Arabidopsis thaliana ECH – Golgi apparatus membrane protein-like protein ECHIDNA

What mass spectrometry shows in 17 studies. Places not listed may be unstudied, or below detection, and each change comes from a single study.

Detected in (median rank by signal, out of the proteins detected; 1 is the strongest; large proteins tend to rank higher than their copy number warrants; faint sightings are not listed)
* seed | rank 2000 of 7800 (1 study)
* seedling | rank 2400 of 4900 (3 studies, 620 to 3600)
* root | rank 2700 of 4800 (5 studies, 1900 to 4600)
* shoot | rank 2900 of 5200 (2 studies, 1800 to 3900)
* leaf epidermis (Arabidopsis thaliana with Fusarium graminearum) | rank 2500 of 3600 (1 study)
* whole plant | rank 3200 of 4900 (3 studies, 2800 to 5500)

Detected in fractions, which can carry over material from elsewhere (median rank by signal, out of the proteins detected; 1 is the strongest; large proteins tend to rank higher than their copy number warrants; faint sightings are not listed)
* seed, monosomes | rank 390 of 6300 (1 study)
* cultured cells, clathrin-coated vesicles | rank 290 of 3400 (1 study)
* seed, polysomes | rank 840 of 5300 (1 study)
* root, plasma membrane | rank 940 of 4800 (1 study)

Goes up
* Arabidopsis thaliana Col-0 plants; nitrogen starvation vs control with nitrogen: 1.5-fold (n=4)
* Arabidopsis thaliana plants; nitrogen starvation vs control with nitrogen, in atg5 knockout: 2.4-fold (n=4)

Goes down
* leaves of 5-week-old Arabidopsis thaliana Col-0 plants; 8 h high light vs normal light: 2-fold (n=4)
* Arabidopsis thaliana plants; nitrogen starvation vs control with nitrogen, in atg7 knockout: 3.8-fold (n=4)

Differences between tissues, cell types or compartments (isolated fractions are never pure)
* Arabidopsis thaliana; purified trichomes vs trichome-depleted leaf: 3.4-fold higher (n=4)